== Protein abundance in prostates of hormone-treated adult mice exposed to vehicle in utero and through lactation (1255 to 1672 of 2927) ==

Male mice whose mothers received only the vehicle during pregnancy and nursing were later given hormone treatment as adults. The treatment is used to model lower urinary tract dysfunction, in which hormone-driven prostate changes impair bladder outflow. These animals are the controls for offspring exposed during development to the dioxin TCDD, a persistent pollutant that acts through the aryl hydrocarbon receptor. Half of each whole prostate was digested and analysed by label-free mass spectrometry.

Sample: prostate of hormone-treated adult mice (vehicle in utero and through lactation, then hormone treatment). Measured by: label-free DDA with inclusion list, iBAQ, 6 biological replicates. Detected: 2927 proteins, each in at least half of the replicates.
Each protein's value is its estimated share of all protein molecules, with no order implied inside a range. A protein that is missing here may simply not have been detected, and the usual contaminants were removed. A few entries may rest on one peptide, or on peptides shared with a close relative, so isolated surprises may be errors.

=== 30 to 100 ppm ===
gene	name
Aars1	Alanine--tRNA ligase, cytoplasmic
Acbd3	Golgi resident protein GCP60
Aco1	Cytoplasmic aconitate hydratase
Acsl4	Long-chain-fatty-acid--CoA ligase 4
Actr1b	Beta-centractin
Adi1	Acireductone dioxygenase
Adrm1	Proteasomal ubiquitin receptor ADRM1
Adsl	Adenylosuccinate lyase
Aga	N(4)-(beta-N-acetylglucosaminyl)-L-asparaginase
Ahcyl2	Putative adenosylhomocysteinase 3
Ahsa1	Activator of 90 kDa heat shock protein ATPase homolog 1
Aldh1a7	Aldehyde dehydrogenase, cytosolic 1
Aldh4a1	Delta-1-pyrroline-5-carboxylate dehydrogenase, mitochondrial
Alg2	Alpha-1,3/1,6-mannosyltransferase ALG2
Alg5	Dolichyl-phosphate beta-glucosyltransferase
Amt	Aminomethyltransferase, mitochondrial
Anp32e	Acidic leucine-rich nuclear phosphoprotein 32 family member E
Ap1g1	AP-1 complex subunit gamma-1
Ap1s1	AP-1 complex subunit sigma-1A
Ap2a2	AP-2 complex subunit alpha-2
Ap2b1	AP-2 complex subunit beta
Apeh	Acylamino-acid-releasing enzyme
Apip	Methylthioribulose-1-phosphate dehydratase
Apof	Apolipoprotein F
Apool	MICOS complex subunit Mic27
Aprt	Adenine phosphoribosyltransferase
Arg2	Arginase-2, mitochondrial
Arhgdib	Rho GDP-dissociation inhibitor 2
Arl1	ADP-ribosylation factor-like protein 1
Asph	Aspartyl/asparaginyl beta-hydroxylase
Atp6v0d1	V-type proton ATPase subunit d 1
Atp6v1f	V-type proton ATPase subunit F
Bcam	Basal cell adhesion molecule
Blvra	Biliverdin reductase A
Bmp7	Bone morphogenetic protein 7
Bola1	BolA-like protein 1
Brk1	Protein BRICK1
Btf3	Transcription factor BTF3
Bub3	Mitotic checkpoint protein BUB3
C1s2	Complement C1s-1 subcomponent
Camk2d	Calcium/calmodulin-dependent protein kinase type II subunit delta
Capn2	Calpain-2 catalytic subunit
Caprin1	Caprin-1
Cars1	Cysteine--tRNA ligase, cytoplasmic
Cbr3	Carbonyl reductase [NADPH] 3
Cbr4	3-oxoacyl-[acyl-carrier-protein] reductase
Cbx1	Chromobox protein homolog 1
Ccs	Copper chaperone for superoxide dismutase
Cd151	CD151 antigen
Cd34	Hematopoietic progenitor cell antigen CD34
Cd63	CD63 antigen
Cdk5	Cyclin-dependent kinase 5
Cdv3	Protein CDV3
Cenpv	Centromere protein V
Cfh	Complement factor H
Chmp5	Charged multivesicular body protein 5
Chtop	Chromatin target of PRMT1 protein
Cnn2	Calponin-2
Col12a1	Collagen alpha-1(XII) chain
Col15a1	Collagen alpha-1(XV) chain
Col6a5	Collagen alpha-5(VI) chain
Copg2	Coatomer subunit gamma-2
Cops2	COP9 signalosome complex subunit 2
Cops6	COP9 signalosome complex subunit 6
Cops7a	COP9 signalosome complex subunit 7a
Cpne3	Copine-3
Cpt2	Carnitine O-palmitoyltransferase 2, mitochondrial
Crk	Adapter molecule crk
Crocc	Rootletin
Cse1l	Exportin-2
Csnk2b	Casein kinase II subunit beta
Ctbp1	C-terminal-binding protein 1
Ctnnb1	Catenin beta-1
Ctnnd1	Catenin delta-1
Ctsa	Lysosomal protective protein
Cuta	Protein CutA
Dbnl	Drebrin-like protein
Dctn3	Dynactin subunit 3
Ddb1	DNA damage-binding protein 1
Ddrgk1	DDRGK domain-containing protein 1
Ddx1	ATP-dependent RNA helicase DDX1
Ddx17	Probable ATP-dependent RNA helicase DDX17
Dhrs4	Dehydrogenase/reductase SDR family member 4
Dhrs7	Dehydrogenase/reductase SDR family member 7
Dhx9	ATP-dependent RNA helicase A
Dnaja1	DnaJ homolog subfamily A member 1
Dnajb4	DnaJ homolog subfamily B member 4
Dnajc5	DnaJ homolog subfamily C member 5
Dnm2	Dynamin-2
Dpep1	Dipeptidase 1
Dync1i2	Cytoplasmic dynein 1 intermediate chain 2
Dynlt1	Dynein light chain Tctex-type 1
Echdc1	Ethylmalonyl-CoA decarboxylase
Eif2a	Eukaryotic translation initiation factor 2A
Eif3b	Eukaryotic translation initiation factor 3 subunit B
Eif3c	Eukaryotic translation initiation factor 3 subunit C
Eif3d	Eukaryotic translation initiation factor 3 subunit D
Eif3e	Eukaryotic translation initiation factor 3 subunit E
Eif3g	Eukaryotic translation initiation factor 3 subunit G
Eif3l	Eukaryotic translation initiation factor 3 subunit L
Eif3m	Eukaryotic translation initiation factor 3 subunit M
Eif4a3	Eukaryotic initiation factor 4A-III
Eif4b	Eukaryotic translation initiation factor 4B
Eif4e	Eukaryotic translation initiation factor 4E
Eif4g1	Eukaryotic translation initiation factor 4 gamma 1
Eif5	Eukaryotic translation initiation factor 5
Emc2	ER membrane protein complex subunit 2
Eml2	Echinoderm microtubule-associated protein-like 2
Epb41	Protein 4.1
Esyt1	Extended synaptotagmin-1
F2	Prothrombin
Fah	Fumarylacetoacetase
Fam136a	Protein FAM136A
Fam162a	Protein FAM162A
Fam3b	Protein FAM3B
Fbl	rRNA 2'-O-methyltransferase fibrillarin
Fdps	Farnesyl pyrophosphate synthase
Fkbp5	Peptidyl-prolyl cis-trans isomerase FKBP5
Flot1	Flotillin-1
Fmo2	Dimethylaniline monooxygenase [N-oxide-forming] 2
Fmod	Fibromodulin
Fn1	Fibronectin
Folr1	Folate receptor alpha
Fubp1	Far upstream element-binding protein 1
G3bp2	Ras GTPase-activating protein-binding protein 2
Gaa	Lysosomal alpha-glucosidase
Gale	UDP-glucose 4-epimerase
Galk1	Galactokinase
Gas6	Growth arrest-specific protein 6
Gda	Guanine deaminase
Ggct	Gamma-glutamylcyclotransferase
Gmppa	Mannose-1-phosphate guanylyltransferase regulatory subunit alpha
Gng2	Guanine nucleotide-binding protein G(I)/G(S)/G(O) subunit gamma-2
Gorasp1	Golgi reassembly-stacking protein 1
Gpd1l	Glycerol-3-phosphate dehydrogenase 1-like protein
Gps1	COP9 signalosome complex subunit 1
Grpel1	GrpE protein homolog 1, mitochondrial
Gss	Glutathione synthetase
Gstt2	Glutathione S-transferase theta-2
Guk1	Guanylate kinase
Hacd2	Very-long-chain (3R)-3-hydroxyacyl-CoA dehydratase 2
Hdac1	Histone deacetylase 1
Hid1	Protein HID1
Hk2	Hexokinase-2
Hmgb2	High mobility group protein B2
Hmgcl	Hydroxymethylglutaryl-CoA lyase, mitochondrial
Hmgn1	Non-histone chromosomal protein HMG-14
Hnrnpul2	Heterogeneous nuclear ribonucleoprotein U-like protein 2
Hpgd	15-hydroxyprostaglandin dehydrogenase [NAD(+)]
Hras	GTPase HRas
Hsd17b4	Peroxisomal multifunctional enzyme type 2
Hspb2	Heat shock protein beta-2
Iah1	Isoamyl acetate-hydrolyzing esterase 1 homolog
Ifi30	Gamma-interferon-inducible lysosomal thiol reductase
Ifitm3	Interferon-induced transmembrane protein 3
Ighg1	Ig gamma-1 chain C region secreted form
Igkv5-48	Immunoglobulin kappa variable 5-48
Ipo5	Importin-5
Itm2b	Integral membrane protein 2B
Itpa	Inosine triphosphate pyrophosphatase
Jchain	Immunoglobulin J chain
Jpt2	Jupiter microtubule associated homolog 2
Jup	Junction plakoglobin
Kdsr	3-ketodihydrosphingosine reductase
Kif5b	Kinesin-1 heavy chain
Lamb1	Laminin subunit beta-1
Lamtor1	Ragulator complex protein LAMTOR1
Lars1	Leucine--tRNA ligase, cytoplasmic
Lima1	LIM domain and actin-binding protein 1
Lims1	LIM and senescent cell antigen-like-containing domain protein 1
Lin7c	Protein lin-7 homolog C
Lonp1	Lon protease homolog, mitochondrial
Lrpap1	Alpha-2-macroglobulin receptor-associated protein
Lsm2	U6 snRNA-associated Sm-like protein LSm2
Lsm6	U6 snRNA-associated Sm-like protein LSm6
Lxn	Latexin
Ly6c1	Lymphocyte antigen 6C1
Lypla2	Acyl-protein thioesterase 2
Magoh	Protein mago nashi homolog
Maob	Amine oxidase [flavin-containing] B
Map2k2	Dual specificity mitogen-activated protein kinase kinase 2
Map4	Microtubule-associated protein 4
Mapk3	Mitogen-activated protein kinase 3
Marcks	Myristoylated alanine-rich C-kinase substrate
Mat2b	Methionine adenosyltransferase 2 subunit beta
Matr3	Matrin-3
Mcam	Cell surface glycoprotein MUC18
Mccc1	Methylcrotonoyl-CoA carboxylase subunit alpha, mitochondrial
Mcfd2	Multiple coagulation factor deficiency protein 2 homolog
Mcpt4	Mast cell protease 4
Mecp2	Methyl-CpG-binding protein 2
Mfap2	Microfibrillar-associated protein 2
Mfge8	Lactadherin
Mgll	Monoglyceride lipase
Mindy1	Ubiquitin carboxyl-terminal hydrolase MINDY-1
Mri1	Methylthioribose-1-phosphate isomerase
Mt1	Metallothionein-1
Mtap	S-methyl-5'-thioadenosine phosphorylase
Mtdh	Protein LYRIC
Mtnd4	NADH-ubiquinone oxidoreductase chain 4
Mtnd5	NADH-ubiquinone oxidoreductase chain 5
Mup6	Major urinary protein 6
Myadm	Myeloid-associated differentiation marker
Mybpc2	Myosin-binding protein C, fast-type
Myh3	Myosin-3
Myh6	Myosin-6
Nap1l1	Nucleosome assembly protein 1-like 1
Napg	Gamma-soluble NSF attachment protein
Ndrg2	Protein NDRG2
Ndufb8	NADH dehydrogenase [ubiquinone] 1 beta subcomplex subunit 8, mitochondrial
Ndufv3	NADH dehydrogenase [ubiquinone] flavoprotein 3, mitochondrial
Nedd4	E3 ubiquitin-protein ligase NEDD4
Nit1	Deaminated glutathione amidase
Nit2	Omega-amidase NIT2
Nme3	Nucleoside diphosphate kinase 3
Nmt1	Glycylpeptide N-tetradecanoyltransferase 1
Nop56	Nucleolar protein 56
Nsf	Vesicle-fusing ATPase
Nt5c	5'(3')-deoxyribonucleotidase, cytosolic type
Nt5e	5'-nucleotidase
Nudc	Nuclear migration protein nudC
Nudt14	Uridine diphosphate glucose pyrophosphatase NUDT14
Nudt2	Bis(5'-nucleosyl)-tetraphosphatase [asymmetrical]
Nudt21	Cleavage and polyadenylation specificity factor subunit 5
Nup85	Nuclear pore complex protein Nup85
Odf1	Outer dense fiber protein 1
Opa3	Optic atrophy 3 protein homolog
Ostf1	Osteoclast-stimulating factor 1
Pacsin2	Protein kinase C and casein kinase substrate in neurons protein 2
Pck2	Phosphoenolpyruvate carboxykinase [GTP], mitochondrial
Pdlim4	PDZ and LIM domain protein 4
Pef1	Peflin
Pepd	Xaa-Pro dipeptidase
Pfkl	ATP-dependent 6-phosphofructokinase, liver type
Pgm2	Phosphopentomutase
Pgm2l1	Glucose 1,6-bisphosphate synthase
Phox2b	Paired mesoderm homeobox protein 2B
Phpt1	14 kDa phosphohistidine phosphatase
Plg	Plasminogen
Plod2	Procollagen-lysine,2-oxoglutarate 5-dioxygenase 2
Plpbp	Pyridoxal phosphate homeostasis protein
Pnliprp1	Inactive pancreatic lipase-related protein 1
Pon3	Serum paraoxonase/lactonase 3
Postn	Periostin
Ppp1r12b	Protein phosphatase 1 regulatory subunit 12B
Ppp1r7	Protein phosphatase 1 regulatory subunit 7
Preb	Guanine nucleotide-exchange factor SEC12
Prep	Prolyl endopeptidase
Prkacb	cAMP-dependent protein kinase catalytic subunit beta
Prkra	Interferon-inducible double-stranded RNA-dependent protein kinase activator A
Prps2	Ribose-phosphate pyrophosphokinase 2
Prpsap1	Phosphoribosyl pyrophosphate synthase-associated protein 1
Psmb10	Proteasome subunit beta type-10
Psmd14	26S proteasome non-ATPase regulatory subunit 14
Ptgs1	Prostaglandin G/H synthase 1
Ptrh2	Peptidyl-tRNA hydrolase 2, mitochondrial
Pttg1ip	Pituitary tumor-transforming gene 1 protein-interacting protein
Rab5b	Ras-related protein Rab-5B
Rbbp9	Serine hydrolase RBBP9
Rbm14	RNA-binding protein 14
Rdx	Radixin
Rexo2	Oligoribonuclease, mitochondrial
Rhog	Rho-related GTP-binding protein RhoG
Rnaset2b	Ribonuclease T2-B
Romo1	Reactive oxygen species modulator 1
Rtn1	Reticulon-1
Rtn2	Reticulon-2
Rtn4	Reticulon-4
RTRAF	RNA transcription, translation and transport factor protein
Sacm1l	Phosphatidylinositol-3-phosphatase SAC1
Sar1a	Small COPII coat GTPase SAR1A
Sbds	Ribosome maturation protein SBDS
Sdf4	45 kDa calcium-binding protein
Sdhc	Succinate dehydrogenase cytochrome b560 subunit, mitochondrial
Sec11a	Signal peptidase complex catalytic subunit SEC11A
Selenof	Selenoprotein F
Septin8	Septin-8
Serpinb1a	Leukocyte elastase inhibitor A
Serpinf2	Alpha-2-antiplasmin
Sf1	Splicing factor 1
Shmt1	Serine hydroxymethyltransferase, cytosolic
Slc16a7	Monocarboxylate transporter 2
Slc2a3	Solute carrier family 2, facilitated glucose transporter member 3
Slc44a2	Choline transporter-like protein 2
Slc7a5	Large neutral amino acids transporter small subunit 1
Smc1b	Structural maintenance of chromosomes protein 1B
Sncg	Gamma-synuclein
Snrpa1	U2 small nuclear ribonucleoprotein A'
Snrpd1	Small nuclear ribonucleoprotein Sm D1
Snx1	Sorting nexin-1
Snx12	Sorting nexin-12
Snx6	Sorting nexin-6
Spata21	Spermatogenesis-associated protein 21
Spink8	Serine protease inhibitor Kazal-type 8
Srl	Sarcalumenin
Srp14	Signal recognition particle 14 kDa protein
Srp19	Signal recognition particle 19 kDa protein
Srsf5	Serine/arginine-rich splicing factor 5
Srsf7	Serine/arginine-rich splicing factor 7
Stim1	Stromal interaction molecule 1
Stx12	Syntaxin-12
Sugt1	Protein SGT1 homolog
Sult1e1	Sulfotransferase 1E1
Sumo1	Small ubiquitin-related modifier 1
Susd2	Sushi domain-containing protein 2
Tcea1	Transcription elongation factor A protein 1
Tcn2	Transcobalamin-2
Tgfb1i1	Transforming growth factor beta-1-induced transcript 1 protein
Timm23	Mitochondrial import inner membrane translocase subunit Tim23
Timm50	Mitochondrial import inner membrane translocase subunit TIM50
Timm8b	Mitochondrial import inner membrane translocase subunit Tim8 B
Tmco1	Calcium load-activated calcium channel
Tmem14c	Transmembrane protein 14C
Tmem263	Transmembrane protein 263
Tmem33	Transmembrane protein 33
Tmx1	Thioredoxin-related transmembrane protein 1
Tomm6	Mitochondrial import receptor subunit TOM6 homolog
Tomm70	Mitochondrial import receptor subunit TOM70
Tpd52l1	Tumor protein D53
Tppp3	Tubulin polymerization-promoting protein family member 3
Trap1	Heat shock protein 75 kDa, mitochondrial
Trmt112	Multifunctional methyltransferase subunit TRM112-like protein
Tuba1b	Tubulin alpha-1B chain
U2af1	Splicing factor U2AF 35 kDa subunit
Uba5	Ubiquitin-like modifier-activating enzyme 5
Ubxn1	UBX domain-containing protein 1
Uchl3	Ubiquitin carboxyl-terminal hydrolase isozyme L3
Ufd1	Ubiquitin recognition factor in ER-associated degradation protein 1
Ufl1	E3 UFM1-protein ligase 1
Upk1a	Uroplakin-1a
Urod	Uroporphyrinogen decarboxylase
Vwa5a	von Willebrand factor A domain-containing protein 5A
Ybx3	Y-box-binding protein 3
Yipf4	Protein YIPF4
Ykt6	Synaptobrevin homolog YKT6
Yme1l1	ATP-dependent zinc metalloprotease YME1L1
Zmpste24	CAAX prenyl protease 1 homolog

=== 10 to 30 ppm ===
gene	name
Acyp2	Acylphosphatase-2
Alcam	CD166 antigen
Ap3b1	AP-3 complex subunit beta-1
Ap3m1	AP-3 complex subunit mu-1
Arl3	ADP-ribosylation factor-like protein 3
Ass1	Argininosuccinate synthase
Auh	Methylglutaconyl-CoA hydratase, mitochondrial
Ca1	Carbonic anhydrase 1
Cad	Multifunctional protein CAD
Ccdc47	PAT complex subunit CCDC47
Cdh13	Cadherin-13
Cnpy3	Protein canopy homolog 3
Coasy	Bifunctional coenzyme A synthase
Cops5	COP9 signalosome complex subunit 5
Cops8	COP9 signalosome complex subunit 8
Cr1l	Complement component receptor 1-like protein
Crat	Carnitine O-acetyltransferase
Crot	Peroxisomal carnitine O-octanoyltransferase
Dazap1	DAZ-associated protein 1
Ddx6	Probable ATP-dependent RNA helicase DDX6
Efemp1	EGF-containing fibulin-like extracellular matrix protein 1
Eno2	Gamma-enolase
Erg28	Ergosterol biosynthetic protein 28 homolog
Faf2	FAS-associated factor 2
Fam114a2	Protein FAM114A2
Fam50b	Protein FAM50B
Fth1	Ferritin heavy chain
Galm	Galactose mutarotase
Grb2	Growth factor receptor-bound protein 2
Gsta3	Glutathione S-transferase A3
H2-D1	H-2 class I histocompatibility antigen, D-B alpha chain
Hdgfl3	Hepatoma-derived growth factor-related protein 3
Hmox2	Heme oxygenase 2
Ighm	Immunoglobulin heavy constant mu
Itga1	Integrin alpha-1
Klhl41	Kelch-like protein 41
Lgals3bp	Galectin-3-binding protein
Lmnb2	Lamin-B2
Lsm5	U6 snRNA-associated Sm-like protein LSm5
Luc7l2	Putative RNA-binding protein Luc7-like 2
Mbnl2	Muscleblind-like protein 2
Metap1	Methionine aminopeptidase 1
Metap2	Methionine aminopeptidase 2
Mtx1	Metaxin-1
Mup3	Major urinary protein 3
Myom1	Myomesin-1
Naca	Nascent polypeptide-associated complex subunit alpha, muscle-specific form
Ndufb6	NADH dehydrogenase [ubiquinone] 1 beta subcomplex subunit 6
Nid2	Nidogen-2
Nop58	Nucleolar protein 58
Nudcd2	NudC domain-containing protein 2
Oxsr1	Serine/threonine-protein kinase OSR1
Pea15	Astrocytic phosphoprotein PEA-15
Pfdn6	Prefoldin subunit 6
Prdm16	Histone-lysine N-methyltransferase PRDM16
Prr15	Proline-rich protein 15
Rtn3	Reticulon-3
Ruvbl2	RuvB-like 2
Sec62	Translocation protein SEC62
Sec63	Translocation protein SEC63 homolog
Sel1l	Protein sel-1 homolog 1
Septin11	Septin-11
Sf3a3	Splicing factor 3A subunit 3
Sgpp1	Sphingosine-1-phosphate phosphatase 1
Sh3bgrl2	SH3 domain-binding glutamic acid-rich-like protein 2
Slc33a1	Acetyl-coenzyme A transporter 1
Slc4a1	Band 3 anion transport protein
Srpra	Signal recognition particle receptor subunit alpha
Stoml2	Stomatin-like protein 2, mitochondrial
Thrsp	Thyroid hormone-inducible hepatic protein
Tmem254	Transmembrane protein 254
Tomm34	Mitochondrial import receptor subunit TOM34
Tsg101	Tumor susceptibility gene 101 protein
Tsr2	Pre-rRNA-processing protein TSR2 homolog
Tubb6	Tubulin beta-6 chain
Ubl4a	Ubiquitin-like protein 4A
Vamp2	Vesicle-associated membrane protein 2
Yif1a	Protein YIF1A
Yif1b	Protein YIF1B
Yipf3	Protein YIPF3
Zw10	Centromere/kinetochore protein zw10 homolog